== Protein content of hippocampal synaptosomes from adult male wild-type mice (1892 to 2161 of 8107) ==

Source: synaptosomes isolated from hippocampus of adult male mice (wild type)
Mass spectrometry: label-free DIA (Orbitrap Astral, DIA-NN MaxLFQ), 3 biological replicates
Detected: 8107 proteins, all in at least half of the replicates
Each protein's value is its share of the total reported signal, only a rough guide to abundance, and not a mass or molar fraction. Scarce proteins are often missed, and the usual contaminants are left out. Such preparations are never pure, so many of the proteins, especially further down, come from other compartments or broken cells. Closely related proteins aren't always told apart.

{"rank": 1892, "gene": "Tars1", "abundance (ppm)": 49}
{"rank": 1893, "gene": "Cat", "abundance (ppm)": 49}
{"rank": 1894, "gene": "Cmtm5", "abundance (ppm)": 49}
{"rank": 1895, "gene": "Mrps30", "abundance (ppm)": 49}
{"rank": 1896, "gene": "Itm2b", "abundance (ppm)": 49}
{"rank": 1897, "gene": "Clptm1l", "abundance (ppm)": 49}
{"rank": 1898, "gene": "Slc44a2", "abundance (ppm)": 49}
{"rank": 1899, "gene": "Aldoart2", "abundance (ppm)": 49}
{"rank": 1900, "gene": "Trnt1", "abundance (ppm)": 49}
{"rank": 1901, "gene": "Exoc2", "abundance (ppm)": 49}
{"rank": 1902, "gene": "Slc4a7", "abundance (ppm)": 49}
{"rank": 1903, "gene": "Dagla", "abundance (ppm)": 49}
{"rank": 1904, "gene": "L2hgdh", "abundance (ppm)": 49}
{"rank": 1905, "gene": "Lamp2", "abundance (ppm)": 49}
{"rank": 1906, "gene": "Arhgap44", "abundance (ppm)": 49}
{"rank": 1907, "gene": "Prpsap2", "abundance (ppm)": 49}
{"rank": 1908, "gene": "Prmt1", "abundance (ppm)": 49}
{"rank": 1909, "gene": "Ildr2", "abundance (ppm)": 49}
{"rank": 1910, "gene": "Suclg2", "abundance (ppm)": 49}
{"rank": 1911, "gene": "Psmd14", "abundance (ppm)": 48}
{"rank": 1912, "gene": "Ptgds", "abundance (ppm)": 48}
{"rank": 1913, "gene": "Nova1", "abundance (ppm)": 48}
{"rank": 1914, "gene": "Htt", "abundance (ppm)": 48}
{"rank": 1915, "gene": "Dlgap4", "abundance (ppm)": 48}
{"rank": 1916, "gene": "Fabp7", "abundance (ppm)": 48}
{"rank": 1917, "gene": "Grid2", "abundance (ppm)": 48}
{"rank": 1918, "gene": "Ampd2", "abundance (ppm)": 48}
{"rank": 1919, "gene": "Csnk1g1", "abundance (ppm)": 48}
{"rank": 1920, "gene": "Aldh18a1", "abundance (ppm)": 48}
{"rank": 1921, "gene": "Rdh13", "abundance (ppm)": 48}
{"rank": 1922, "gene": "Oxsr1", "abundance (ppm)": 48}
{"rank": 1923, "gene": "Ctnnd1", "abundance (ppm)": 48}
{"rank": 1924, "gene": "Ptcd3", "abundance (ppm)": 48}
{"rank": 1925, "gene": "Erp44", "abundance (ppm)": 48}
{"rank": 1926, "gene": "Syn3", "abundance (ppm)": 48}
{"rank": 1927, "gene": "Lipe", "abundance (ppm)": 48}
{"rank": 1928, "gene": "Cacnb1", "abundance (ppm)": 48}
{"rank": 1929, "gene": "Mydgf", "abundance (ppm)": 48}
{"rank": 1930, "gene": "Fn3krp", "abundance (ppm)": 47}
{"rank": 1931, "gene": "Snx3", "abundance (ppm)": 47}
{"rank": 1932, "gene": "Ssr4", "abundance (ppm)": 47}
{"rank": 1933, "gene": "Abhd16a", "abundance (ppm)": 47}
{"rank": 1934, "gene": "Serbp1", "abundance (ppm)": 47}
{"rank": 1935, "gene": "Csnk2a2", "abundance (ppm)": 47}
{"rank": 1936, "gene": "Mlc1", "abundance (ppm)": 47}
{"rank": 1937, "gene": "Gdpd1", "abundance (ppm)": 47}
{"rank": 1938, "gene": "Rnh1", "abundance (ppm)": 47}
{"rank": 1939, "gene": "Rptor", "abundance (ppm)": 47}
{"rank": 1940, "gene": "Ctu2", "abundance (ppm)": 47}
{"rank": 1941, "gene": "Nbas", "abundance (ppm)": 47}
{"rank": 1942, "gene": "Myh14", "abundance (ppm)": 47}
{"rank": 1943, "gene": "Epn2", "abundance (ppm)": 47}
{"rank": 1944, "gene": "Jak1", "abundance (ppm)": 47}
{"rank": 1945, "gene": "Txnrd1", "abundance (ppm)": 47}
{"rank": 1946, "gene": "Lrrc4b", "abundance (ppm)": 47}
{"rank": 1947, "gene": "Poldip2", "abundance (ppm)": 47}
{"rank": 1948, "gene": "Slc25a10", "abundance (ppm)": 47}
{"rank": 1949, "gene": "Mogs", "abundance (ppm)": 47}
{"rank": 1950, "gene": "Inf2", "abundance (ppm)": 47}
{"rank": 1951, "gene": "Eif3m", "abundance (ppm)": 47}
{"rank": 1952, "gene": "Dip2c", "abundance (ppm)": 47}
{"rank": 1953, "gene": "Gucy1b1", "abundance (ppm)": 47}
{"rank": 1954, "gene": "Gtf3c4", "abundance (ppm)": 47}
{"rank": 1955, "gene": "Mrrf", "abundance (ppm)": 47}
{"rank": 1956, "gene": "Srsf3", "abundance (ppm)": 47}
{"rank": 1957, "gene": "Mtor", "abundance (ppm)": 47}
{"rank": 1958, "gene": "Sh3gl1", "abundance (ppm)": 47}
{"rank": 1959, "gene": "Tsfm", "abundance (ppm)": 46}
{"rank": 1960, "gene": "2410002F23Rik", "abundance (ppm)": 46}
{"rank": 1961, "gene": "Tdrkh", "abundance (ppm)": 46}
{"rank": 1962, "gene": "Dctn3", "abundance (ppm)": 46}
{"rank": 1963, "gene": "Kif5b", "abundance (ppm)": 46}
{"rank": 1964, "gene": "Ncln", "abundance (ppm)": 46}
{"rank": 1965, "gene": "Psmd11", "abundance (ppm)": 46}
{"rank": 1966, "gene": "Cyria", "abundance (ppm)": 46}
{"rank": 1967, "gene": "Camlg", "abundance (ppm)": 46}
{"rank": 1968, "gene": "Pls3", "abundance (ppm)": 46}
{"rank": 1969, "gene": "M6pr", "abundance (ppm)": 46}
{"rank": 1970, "gene": "Mrpl13", "abundance (ppm)": 46}
{"rank": 1971, "gene": "Crtc1", "abundance (ppm)": 46}
{"rank": 1972, "gene": "Trim3", "abundance (ppm)": 46}
{"rank": 1973, "gene": "Oplah", "abundance (ppm)": 46}
{"rank": 1974, "gene": "Spryd4", "abundance (ppm)": 46}
{"rank": 1975, "gene": "Arhgef7", "abundance (ppm)": 46}
{"rank": 1976, "gene": "Xpo1", "abundance (ppm)": 46}
{"rank": 1977, "gene": "Tpd52l2", "abundance (ppm)": 46}
{"rank": 1978, "gene": "Ablim1", "abundance (ppm)": 45}
{"rank": 1979, "gene": "Ak2", "abundance (ppm)": 45}
{"rank": 1980, "gene": "Phactr3", "abundance (ppm)": 45}
{"rank": 1981, "gene": "Tanc2", "abundance (ppm)": 45}
{"rank": 1982, "gene": "Tmco1", "abundance (ppm)": 45}
{"rank": 1983, "gene": "Pnp", "abundance (ppm)": 45}
{"rank": 1984, "gene": "Rnpep", "abundance (ppm)": 45}
{"rank": 1985, "gene": "Cpt1a", "abundance (ppm)": 45}
{"rank": 1986, "gene": "Wdr13", "abundance (ppm)": 45}
{"rank": 1987, "gene": "Srsf7", "abundance (ppm)": 45}
{"rank": 1988, "gene": "Letmd1", "abundance (ppm)": 45}
{"rank": 1989, "gene": "Prodh", "abundance (ppm)": 45}
{"rank": 1990, "gene": "Exoc7", "abundance (ppm)": 45}
{"rank": 1991, "gene": "Sdc3", "abundance (ppm)": 45}
{"rank": 1992, "gene": "Sms", "abundance (ppm)": 45}
{"rank": 1993, "gene": "Nudt2", "abundance (ppm)": 45}
{"rank": 1994, "gene": "Khdrbs3", "abundance (ppm)": 45}
{"rank": 1995, "gene": "Acot11", "abundance (ppm)": 45}
{"rank": 1996, "gene": "Rnf141", "abundance (ppm)": 45}
{"rank": 1997, "gene": "Ghitm", "abundance (ppm)": 45}
{"rank": 1998, "gene": "Tppp3", "abundance (ppm)": 45}
{"rank": 1999, "gene": "Vti1a", "abundance (ppm)": 45}
{"rank": 2000, "gene": "Npdc1", "abundance (ppm)": 45}
{"rank": 2001, "gene": "Lnpk", "abundance (ppm)": 45}
{"rank": 2002, "gene": "Set", "abundance (ppm)": 45}
{"rank": 2003, "gene": "Ccdc177", "abundance (ppm)": 45}
{"rank": 2004, "gene": "Vps50", "abundance (ppm)": 45}
{"rank": 2005, "gene": "Grk2", "abundance (ppm)": 45}
{"rank": 2006, "gene": "Csmd3", "abundance (ppm)": 45}
{"rank": 2007, "gene": "Wdr47", "abundance (ppm)": 45}
{"rank": 2008, "gene": "Psmd3", "abundance (ppm)": 45}
{"rank": 2009, "gene": "Sdf4", "abundance (ppm)": 45}
{"rank": 2010, "gene": "Uros", "abundance (ppm)": 45}
{"rank": 2011, "gene": "Acp6", "abundance (ppm)": 45}
{"rank": 2012, "gene": "Slc27a4", "abundance (ppm)": 44}
{"rank": 2013, "gene": "Adcy2", "abundance (ppm)": 44}
{"rank": 2014, "gene": "Cttnbp2", "abundance (ppm)": 44}
{"rank": 2015, "gene": "Slc30a1", "abundance (ppm)": 44}
{"rank": 2016, "gene": "Hspa1l", "abundance (ppm)": 44}
{"rank": 2017, "gene": "Manf", "abundance (ppm)": 44}
{"rank": 2018, "gene": "Lrfn1", "abundance (ppm)": 44}
{"rank": 2019, "gene": "Psmc3", "abundance (ppm)": 44}
{"rank": 2020, "gene": "Cpm", "abundance (ppm)": 44}
{"rank": 2021, "gene": "Hnrnpa1", "abundance (ppm)": 44}
{"rank": 2022, "gene": "Vps33a", "abundance (ppm)": 44}
{"rank": 2023, "gene": "Akt1", "abundance (ppm)": 44}
{"rank": 2024, "gene": "Sec24c", "abundance (ppm)": 44}
{"rank": 2025, "gene": "Mat2b", "abundance (ppm)": 44}
{"rank": 2026, "gene": "Acss1", "abundance (ppm)": 44}
{"rank": 2027, "gene": "Hp1bp3", "abundance (ppm)": 44}
{"rank": 2028, "gene": "Copg1", "abundance (ppm)": 44}
{"rank": 2029, "gene": "Inpp5j", "abundance (ppm)": 44}
{"rank": 2030, "gene": "Eri3", "abundance (ppm)": 44}
{"rank": 2031, "gene": "Eci2", "abundance (ppm)": 44}
{"rank": 2032, "gene": "Sec14l2", "abundance (ppm)": 44}
{"rank": 2033, "gene": "Actr10", "abundance (ppm)": 44}
{"rank": 2034, "gene": "Naga", "abundance (ppm)": 44}
{"rank": 2035, "gene": "Kcnip4", "abundance (ppm)": 44}
{"rank": 2036, "gene": "Tbl2", "abundance (ppm)": 44}
{"rank": 2037, "gene": "Cryzl1", "abundance (ppm)": 44}
{"rank": 2038, "gene": "Dnajb11", "abundance (ppm)": 44}
{"rank": 2039, "gene": "Gpc4", "abundance (ppm)": 44}
{"rank": 2040, "gene": "Uqcc1", "abundance (ppm)": 43}
{"rank": 2041, "gene": "Dguok", "abundance (ppm)": 43}
{"rank": 2042, "gene": "Lrrc47", "abundance (ppm)": 43}
{"rank": 2043, "gene": "Akap1", "abundance (ppm)": 43}
{"rank": 2044, "gene": "Plgrkt", "abundance (ppm)": 43}
{"rank": 2045, "gene": "Armc6", "abundance (ppm)": 43}
{"rank": 2046, "gene": "Pgrmc2", "abundance (ppm)": 43}
{"rank": 2047, "gene": "Phactr1", "abundance (ppm)": 43}
{"rank": 2048, "gene": "Atl2", "abundance (ppm)": 43}
{"rank": 2049, "gene": "Uso1", "abundance (ppm)": 43}
{"rank": 2050, "gene": "Slc24a4", "abundance (ppm)": 43}
{"rank": 2051, "gene": "Sec24b", "abundance (ppm)": 43}
{"rank": 2052, "gene": "Gatd1", "abundance (ppm)": 43}
{"rank": 2053, "gene": "Cacnb3", "abundance (ppm)": 43}
{"rank": 2054, "gene": "Relch", "abundance (ppm)": 43}
{"rank": 2055, "gene": "Gng4", "abundance (ppm)": 43}
{"rank": 2056, "gene": "Rer1", "abundance (ppm)": 43}
{"rank": 2057, "gene": "Rab27b", "abundance (ppm)": 43}
{"rank": 2058, "gene": "Thop1", "abundance (ppm)": 43}
{"rank": 2059, "gene": "Fhl1", "abundance (ppm)": 43}
{"rank": 2060, "gene": "Ptprj", "abundance (ppm)": 43}
{"rank": 2061, "gene": "Bcap29", "abundance (ppm)": 43}
{"rank": 2062, "gene": "Tph2", "abundance (ppm)": 43}
{"rank": 2063, "gene": "Cyb5a", "abundance (ppm)": 43}
{"rank": 2064, "gene": "Calu", "abundance (ppm)": 43}
{"rank": 2065, "gene": "Plcl2", "abundance (ppm)": 43}
{"rank": 2066, "gene": "Prkag2", "abundance (ppm)": 43}
{"rank": 2067, "gene": "Prickle2", "abundance (ppm)": 43}
{"rank": 2068, "gene": "Clic4", "abundance (ppm)": 43}
{"rank": 2069, "gene": "Them6", "abundance (ppm)": 43}
{"rank": 2070, "gene": "Clasp1", "abundance (ppm)": 43}
{"rank": 2071, "gene": "Eif2s1", "abundance (ppm)": 42}
{"rank": 2072, "gene": "Capns1", "abundance (ppm)": 42}
{"rank": 2073, "gene": "Cul5", "abundance (ppm)": 42}
{"rank": 2074, "gene": "Strn4", "abundance (ppm)": 42}
{"rank": 2075, "gene": "Fam136a", "abundance (ppm)": 42}
{"rank": 2076, "gene": "Emc2", "abundance (ppm)": 42}
{"rank": 2077, "gene": "Pcyt2", "abundance (ppm)": 42}
{"rank": 2078, "gene": "Vcl", "abundance (ppm)": 42}
{"rank": 2079, "gene": "Hsd17b11", "abundance (ppm)": 42}
{"rank": 2080, "gene": "Rgs17", "abundance (ppm)": 42}
{"rank": 2081, "gene": "RTRAF", "abundance (ppm)": 42}
{"rank": 2082, "gene": "Preb", "abundance (ppm)": 42}
{"rank": 2083, "gene": "Rab3gap2", "abundance (ppm)": 42}
{"rank": 2084, "gene": "Inpp5k", "abundance (ppm)": 42}
{"rank": 2085, "gene": "Apoa1", "abundance (ppm)": 42}
{"rank": 2086, "gene": "Mcts1", "abundance (ppm)": 42}
{"rank": 2087, "gene": "Atxn10", "abundance (ppm)": 42}
{"rank": 2088, "gene": "Synj2bp", "abundance (ppm)": 42}
{"rank": 2089, "gene": "Arfgef2", "abundance (ppm)": 42}
{"rank": 2090, "gene": "Golt1b", "abundance (ppm)": 42}
{"rank": 2091, "gene": "Kif1a", "abundance (ppm)": 42}
{"rank": 2092, "gene": "Stx4", "abundance (ppm)": 42}
{"rank": 2093, "gene": "Anxa3", "abundance (ppm)": 42}
{"rank": 2094, "gene": "Gstk1", "abundance (ppm)": 42}
{"rank": 2095, "gene": "Dmxl1", "abundance (ppm)": 42}
{"rank": 2096, "gene": "Ube2k", "abundance (ppm)": 42}
{"rank": 2097, "gene": "Sdcbp", "abundance (ppm)": 42}
{"rank": 2098, "gene": "Ddx6", "abundance (ppm)": 42}
{"rank": 2099, "gene": "Kif21a", "abundance (ppm)": 42}
{"rank": 2100, "gene": "Gjb6", "abundance (ppm)": 42}
{"rank": 2101, "gene": "Gmps", "abundance (ppm)": 42}
{"rank": 2102, "gene": "Tmem161a", "abundance (ppm)": 42}
{"rank": 2103, "gene": "Ubqln4", "abundance (ppm)": 41}
{"rank": 2104, "gene": "Cacna2d2", "abundance (ppm)": 41}
{"rank": 2105, "gene": "Pex1", "abundance (ppm)": 41}
{"rank": 2106, "gene": "Nlgn4l", "abundance (ppm)": 41}
{"rank": 2107, "gene": "Crip2", "abundance (ppm)": 41}
{"rank": 2108, "gene": "Atp6v1g1", "abundance (ppm)": 41}
{"rank": 2109, "gene": "Hnrnpab", "abundance (ppm)": 41}
{"rank": 2110, "gene": "Scp2", "abundance (ppm)": 41}
{"rank": 2111, "gene": "Apool", "abundance (ppm)": 41}
{"rank": 2112, "gene": "Tenm1", "abundance (ppm)": 41}
{"rank": 2113, "gene": "Pip4p1", "abundance (ppm)": 41}
{"rank": 2114, "gene": "Ccdc127", "abundance (ppm)": 41}
{"rank": 2115, "gene": "Copa", "abundance (ppm)": 41}
{"rank": 2116, "gene": "Nfu1", "abundance (ppm)": 41}
{"rank": 2117, "gene": "Mycbp2", "abundance (ppm)": 41}
{"rank": 2118, "gene": "Ssr1", "abundance (ppm)": 41}
{"rank": 2119, "gene": "Gripap1", "abundance (ppm)": 41}
{"rank": 2120, "gene": "Guk1", "abundance (ppm)": 41}
{"rank": 2121, "gene": "Snx2", "abundance (ppm)": 41}
{"rank": 2122, "gene": "Acads", "abundance (ppm)": 41}
{"rank": 2123, "gene": "Lamp5", "abundance (ppm)": 41}
{"rank": 2124, "gene": "Cacna1c", "abundance (ppm)": 41}
{"rank": 2125, "gene": "Sar1a", "abundance (ppm)": 41}
{"rank": 2126, "gene": "Pcsk1n", "abundance (ppm)": 41}
{"rank": 2127, "gene": "Rmnd1", "abundance (ppm)": 41}
{"rank": 2128, "gene": "Mprip", "abundance (ppm)": 41}
{"rank": 2129, "gene": "Neo1", "abundance (ppm)": 41}
{"rank": 2130, "gene": "Ube2o", "abundance (ppm)": 41}
{"rank": 2131, "gene": "Lamtor3", "abundance (ppm)": 41}
{"rank": 2132, "gene": "Ndfip2", "abundance (ppm)": 41}
{"rank": 2133, "gene": "Slc33a1", "abundance (ppm)": 41}
{"rank": 2134, "gene": "Pak2", "abundance (ppm)": 41}
{"rank": 2135, "gene": "Cbln1", "abundance (ppm)": 41}
{"rank": 2136, "gene": "Acsf3", "abundance (ppm)": 41}
{"rank": 2137, "gene": "Ndufv3", "abundance (ppm)": 41}
{"rank": 2138, "gene": "Etl4", "abundance (ppm)": 41}
{"rank": 2139, "gene": "Wwp2", "abundance (ppm)": 41}
{"rank": 2140, "gene": "Rab24", "abundance (ppm)": 40}
{"rank": 2141, "gene": "Mief1", "abundance (ppm)": 40}
{"rank": 2142, "gene": "Daam1", "abundance (ppm)": 40}
{"rank": 2143, "gene": "Clip2", "abundance (ppm)": 40}
{"rank": 2144, "gene": "Ndel1", "abundance (ppm)": 40}
{"rank": 2145, "gene": "Gmpr", "abundance (ppm)": 40}
{"rank": 2146, "gene": "Mrps22", "abundance (ppm)": 40}
{"rank": 2147, "gene": "Adck1", "abundance (ppm)": 40}
{"rank": 2148, "gene": "Nutf2", "abundance (ppm)": 40}
{"rank": 2149, "gene": "Ttc19", "abundance (ppm)": 40}
{"rank": 2150, "gene": "Carhsp1", "abundance (ppm)": 40}
{"rank": 2151, "gene": "Atp5if1", "abundance (ppm)": 40}
{"rank": 2152, "gene": "Rftn2", "abundance (ppm)": 40}
{"rank": 2153, "gene": "Sorbs2", "abundance (ppm)": 40}
{"rank": 2154, "gene": "Celf2", "abundance (ppm)": 40}
{"rank": 2155, "gene": "Dmac2l", "abundance (ppm)": 40}
{"rank": 2156, "gene": "Denr", "abundance (ppm)": 40}
{"rank": 2157, "gene": "Folr1", "abundance (ppm)": 40}
{"rank": 2158, "gene": "Appl1", "abundance (ppm)": 40}
{"rank": 2159, "gene": "Spcs2", "abundance (ppm)": 40}
{"rank": 2160, "gene": "Osbpl8", "abundance (ppm)": 40}
{"rank": 2161, "gene": "Qpctl", "abundance (ppm)": 40}